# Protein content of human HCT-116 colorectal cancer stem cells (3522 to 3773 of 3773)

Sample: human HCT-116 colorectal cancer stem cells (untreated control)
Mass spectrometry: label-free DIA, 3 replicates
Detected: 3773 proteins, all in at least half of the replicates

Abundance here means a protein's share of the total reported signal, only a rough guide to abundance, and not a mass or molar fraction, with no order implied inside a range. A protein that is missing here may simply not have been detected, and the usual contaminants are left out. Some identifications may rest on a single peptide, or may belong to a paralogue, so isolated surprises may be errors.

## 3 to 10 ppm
Mth938 domain-containing protein (AAMDC); ATP-dependent translocase ABCB1 (ABCB1); Abl interactor 2 (ABI2); 3-ketoacyl-CoA thiolase, mitochondrial (ACAA2); Aminoacylase-1 (ACY1); A-kinase anchor protein 8 (AKAP8); Alpha-1,2-mannosyltransferase ALG9 (ALG9); Anaphase-promoting complex subunit 7 (ANAPC7); Anoctamin-6 (ANO6); Rho GTPase-activating protein 4 (ARHGAP4); Rho guanine nucleotide exchange factor 12 (ARHGEF12); AT-rich interactive domain-containing protein 3A (ARID3A); Protein ARK2N (ARK2N); Armadillo repeat-containing protein 8 (ARMC8); ATPase family AAA domain-containing protein 3B (ATAD3B); Cyclic AMP-dependent transcription factor ATF-1 (ATF1); BAG family molecular chaperone regulator 4 (BAG4); B-cell lymphoma 3 protein (BCL3); Protein bicaudal D homolog 2 (BICD2).
Dual E2 ubiquitin-conjugating enzyme/E3 ubiquitin-protein ligase BIRC6 (BIRC6); Nucleosome-remodeling factor subunit BPTF (BPTF); Transcription factor BTF3 homolog 4 (BTF3L4); 18S rRNA (guanine-N(7))-methyltransferase (BUD23); UPF0711 protein C18orf21 (C18orf21); Uncharacterized protein C19orf47 (C19orf47); C2 domain-containing protein 5 (C2CD5); Complement C4-A (C4A/C4B); UPF0489 protein C5orf22 (C5orf22); CDK2-associated and cullin domain-containing protein 1 (CACUL1); Calmodulin-regulated spectrin-associated protein 3 (CAMSAP3); Caspase-8 (CASP8); E3 SUMO-protein ligase CBX4 (CBX4); Coiled-coil domain-containing protein 137 (CCDC137); CD99 antigen (CD99); Serine/threonine-protein kinase MRCK alpha (CDC42BPA); Centrosomal protein of 131 kDa (CEP131); Centrosomal protein of 170 kDa protein B (CEP170B); Cilia- and flagella-associated protein 36 (CFAP36).
Chromodomain-helicase-DNA-binding protein 2 (CHD2); Serine/threonine-protein kinase Chk2 (CHEK2); CBY1-interacting BAR domain-containing protein 2 (CIBAR2); Cip1-interacting zinc finger protein (CIZ1); Cytoskeleton-associated protein 2 (CKAP2); Cyclic nucleotide-gated channel beta-1 (CNGB1); CCR4-NOT transcription complex subunit 10 (CNOT10); CCR4-NOT transcription complex subunit 3 (CNOT3); Conserved oligomeric Golgi complex subunit 1 (COG1); Collagen alpha-1(XII) chain (COL12A1); Procollagen galactosyltransferase 2 (COLGALT2); Cytochrome b-245 chaperone 1 (CYBC1); D-glutamate cyclase, mitochondrial (DGLUCY); Probable ATP-dependent RNA helicase DHX34 (DHX34); Disks large-associated protein 4 (DLGAP4); Dysbindin (DTNBP1); Erythroid differentiation-related factor 1 (EDRF1); Band 4.1-like protein 5 (EPB41L5); Ephrin type-B receptor 2 (EPHB2).
Bifunctional epoxide hydrolase 2 (EPHX2); Erbin (ERBIN); General transcription and DNA repair factor IIH helicase subunit XPD (ERCC2); DNA excision repair protein ERCC-6-like (ERCC6L); Glutamate-rich protein 5 (ERICH5); Splicing factor ESS-2 homolog (ESS2); Exocyst complex component 6B (EXOC6B); Histone-lysine N-methyltransferase EZH2 (EZH2); Protein FAM234B (FAM234B); Protein FAM83G (FAM83G); F-box only protein 6 (FBXO6); FHF complex subunit HOOK interacting protein 2A (FHIP2A); Four and a half LIM domains protein 2 (FHL2); Formin-binding protein 4 (FNBP4); Fos-related antigen 2 (FOSL2); Forkhead box protein J3 (FOXJ3); Forkhead box protein K2 (FOXK2); FAD-linked sulfhydryl oxidase ALR (GFER); Golgin subfamily A member 1 (GOLGA1).
Golgin subfamily B member 1 (GOLGB1); Golgi SNAP receptor complex member 1 (GOSR1); G patch domain-containing protein 4 (GPATCH4); Integral membrane protein GPR180 (GPR180); G protein-regulated inducer of neurite outgrowth 1 (GPRIN1); Probable E3 ubiquitin-protein ligase HERC1 (HERC1); Protein HGH1 homolog (HGH1); Holliday junction recognition protein (HJURP); Homer protein homolog 3 (HOMER3); Huntingtin-interacting protein K (HYPK); DNA-binding protein inhibitor ID-1 (ID1); Interferon-induced 35 kDa protein (IFI35); Phosphatidylinositol 3,4,5-trisphosphate 5-phosphatase 2 (INPPL1); Integrator complex subunit 12 (INTS12); Integrator complex subunit 3 (INTS3); Iron-responsive element-binding protein 2 (IREB2); Inositol-trisphosphate 3-kinase C (ITPKC); Protein Jumonji (JARID2); Sickle tail protein homolog (KIAA1217).
Kinesin light chain 4 (KLC4); Krueppel-like factor 16 (KLF16); Histone-lysine N-methyltransferase 2A (KMT2A); Dolichyl-diphosphooligosaccharide--protein glycosyltransferase subunit KCP2 (KRTCAP2); Protein KTI12 homolog (KTI12); RNA polymerase-associated protein LEO1 (LEO1); Legumain (LGMN); Repressor of RNA polymerase III transcription MAF1 homolog (MAF1); Mannosyl-oligosaccharide 1,2-alpha-mannosidase IA (MAN1A1); Microtubule-associated protein 1B (MAP1B); Microtubule-associated protein RP/EB family member 2 (MAPRE2); Methionine--tRNA ligase, mitochondrial (MARS2); Melanotransferrin (MELTF); Melanoma inhibitory activity protein 2 (MIA2/CTAGE1); Myeloid leukemia factor 2 (MLF2); ATPase MORC2 (MORC2); Myosin phosphatase Rho-interacting protein (MPRIP); Double-strand break repair protein MRE11 (MRE11); Large ribosomal subunit protein bL20m (MRPL20).
NAD kinase 2, mitochondrial (NADK2); Neurobeachin-like protein 2 (NBEAL2); Adaptin ear-binding coat-associated protein 2 (NECAP2); Neurofascin (NFASC); Nucleoside diphosphate kinase 6 (NME6); Nicotinamide/nicotinic acid mononucleotide adenylyltransferase 1 (NMNAT1); Neuroplastin (NPTN); Nuclear exosome regulator NRDE2 (NRDE2); Ribosome biogenesis protein NSA2 homolog (NSA2); 5'(3')-deoxyribonucleotidase, cytosolic type (NT5C); Nucleobindin-2 (NUCB2); 5-oxoprolinase (OPLAH); Optineurin (OPTN); Origin recognition complex subunit 3 (ORC3); Phosphofurin acidic cluster sorting protein 1 (PACS1); Pantothenate kinase 2, mitochondrial (PANK2); PAX3- and PAX7-binding protein 1 (PAXBP1); Pre-B-cell leukemia transcription factor-interacting protein 1 (PBXIP1); PHD finger protein 3 (PHF3).
Phosphatidylinositol 4-kinase alpha (PI4KA); GPI-anchor transamidase component PIGS (PIGS); Phosphatidylinositol 4-phosphate 3-kinase C2 domain-containing subunit alpha (PIK3C2A); Phosphatidylinositol transfer protein alpha isoform (PITPNA); 1-phosphatidylinositol 4,5-bisphosphate phosphodiesterase delta-1 (PLCD1); Patatin-like phospholipase domain-containing protein 6 (PNPLA6); DNA polymerase epsilon catalytic subunit A (POLE); DNA-directed RNA polymerase I subunit RPA2 (POLR1B); DNA-directed RNA polymerase III subunit RPC4 (POLR3D); Periostin (POSTN); Pancreatic progenitor cell differentiation and proliferation factor (PPDPF); Periphilin-1 (PPHLN1); Putative serine/threonine-protein kinase PRKY (PRKY/MAPKAPK2/PRKX/…); Proline and serine-rich protein 2 (PROSER2); Presenilin-1 (PSEN1); Proteasome assembly chaperone 4 (PSMG4); Tyrosine-protein phosphatase non-receptor type 2 (PTPN2); RalA-binding protein 1 (RALBP1); E3 ubiquitin-protein ligase RBBP6 (RBBP6).
RNA binding protein fox-1 homolog 2 (RBFOX2); Probable RNA-binding protein 19 (RBM19); RNA-binding protein 7 (RBM7); Retinoid-binding protein 7 (RBP7); DNA-binding protein REPIN1 (REPIN1); Serine/threonine-protein kinase RIO3 (RIOK3); E3 ubiquitin-protein ligase RNF170 (RNF170); E3 ubiquitin-protein ligase RNF220 (RNF220); Ribulose-phosphate 3-epimerase (RPE); Splicing regulator SDE2 (SDE2); Neuronal-specific septin-3 (SEPTIN3); Pigment epithelium-derived factor (SERPINF1); Mitochondrial thiamine pyrophosphate carrier (SLC25A19); Long-chain fatty acid transport protein 1 (SLC27A1); Long-chain fatty acid transport protein 2 (SLC27A2); Solute carrier family 35 member F6 (SLC35F6); Zinc transporter SLC39A7 (SLC39A7); SPARC-related modular calcium-binding protein 1 (SMOC1); Sorting nexin-27 (SNX27).
Spastin (SPAST); Maspardin (SPG21); Serine/arginine-rich splicing factor 4 (SRSF4); Cohesin subunit SA-1 (STAG1); Stimulator of interferon genes protein (STING1); Syntaxin-5 (STX5); Supervillin (SVIL); TGF-beta-activated kinase 1 and MAP3K7-binding protein 2 (TAB2); Transforming acidic coiled-coil-containing protein 3 (TACC3); Transcription initiation factor TFIID subunit 10 (TAF10); Transcription initiation factor TFIID subunit 9 (TAF9); TBC1 domain family member 2B (TBC1D2B); Trans-Golgi network integral membrane protein 2 (TGOLN2); Threonine synthase-like 1 (THNSL1); Transmembrane 9 superfamily member 4 (TM9SF4); Cell cycle control protein 50A (TMEM30A); Tumor necrosis factor receptor superfamily member 10D (TNFRSF10D); Trafficking protein particle complex subunit 9 (TRAPPC9); E3 ubiquitin-protein ligase TRIM38 (TRIM38).
TSC22 domain family protein 1 (TSC22D1); TELO2-interacting protein 1 homolog (TTI1); Uveal autoantigen with coiled-coil domains and ankyrin repeats (UACA); Ubiquitin-conjugating enzyme E2 C (UBE2C); Regulator of nonsense transcripts 3B (UPF3B); Unconventional prefoldin RPB5 interactor 1 (URI1); Ubiquitin carboxyl-terminal hydrolase 9Y (USP9Y); Vacuolar protein sorting-associated protein 37A (VPS37A); Vacuolar protein sorting-associated protein 53 homolog (VPS53); WASH complex subunit 2A (WASHC2A/WASHC2C); WD repeat-containing protein 62 (WDR62); Protein Wiz (WIZ); Protein Wnt-16 (WNT16); Zinc finger CCCH domain-containing protein 8 (ZC3H8); Palmitoyltransferase ZDHHC13 (ZDHHC13); MYND-type zinc finger-containing chromatin reader ZMYND8 (ZMYND8); Zinc finger protein 574 (ZNF574); Putative zinc finger and SCAN domain-containing protein 5D (ZSCAN5DP).

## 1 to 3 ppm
Malonate--CoA ligase ACSF3, mitochondrial (ACSF3); Actin-related protein 10 (ACTR10); Activity-dependent neuroprotector homeobox protein 2 (ADNP2); Adenylosuccinate synthetase isozyme 1 (ADSS1); Arf-GAP domain and FG repeat-containing protein 2 (AGFG2); Agrin (AGRN); Calcium/calmodulin-dependent protein kinase type II subunit gamma (CAMK2G); Caspase-6 (CASP6); Centromere-associated protein E (CENPE); Conserved oligomeric Golgi complex subunit 3 (COG3); Dipeptidyl peptidase 1 (CTSC); Selenocysteine-specific elongation factor (EEFSEC); Translation initiation factor eIF2B subunit beta (EIF2B2); E1A-binding protein p400 (EP400); Protein FAM107B (FAM107B).
Tumor necrosis factor receptor superfamily member 6 (FAS); Fructosamine-3-kinase (FN3K); Integrin beta-5 (ITGB5); Bifunctional arginine demethylase and lysyl-hydroxylase JMJD6 (JMJD6); Lysine-specific demethylase 2A (KDM2A); Kinesin-like protein KIF3B (KIF3B/KIF3A); Leucine-rich repeat-containing protein 53 (LRRC53); Mitotic deacetylase-associated SANT domain protein (MIDEAS); Misshapen-like kinase 1 (MINK1); Nuclear speckle splicing regulatory protein 1 (NSRP1); Nucleotide triphosphate diphosphatase NUDT15 (NUDT15); Presenilin-associated rhomboid-like protein, mitochondrial (PARL); PHD finger protein 12 (PHF12); DNA-directed RNA polymerase II subunit RPB4 (POLR2D); DNA-directed RNA polymerase III subunit RPC5 (POLR3E).
Protein phosphatase 1 regulatory subunit 21 (PPP1R21); Serine/threonine-protein phosphatase 6 regulatory subunit 2 (PPP6R2); Ras and Rab interactor-like protein (RINL); SR-related and CTD-associated factor 8 (SCAF8); CMP-sialic acid transporter (SLC35A1); SWI/SNF-related matrix-associated actin-dependent regulator of chromatin subfamily A-like protein 1 (SMARCAL1); SPRY domain-containing protein 4 (SPRYD4); Double-stranded RNA-binding protein Staufen homolog 2 (STAU2); Stromal interaction molecule 1 (STIM1); Triple functional domain protein (TRIO); CCA tRNA nucleotidyltransferase 1, mitochondrial (TRNT1); Thioredoxin domain-containing protein 9 (TXNDC9); Ubiquitin conjugation factor E4 A (UBE4A); Zinc finger protein 707 (ZNF707).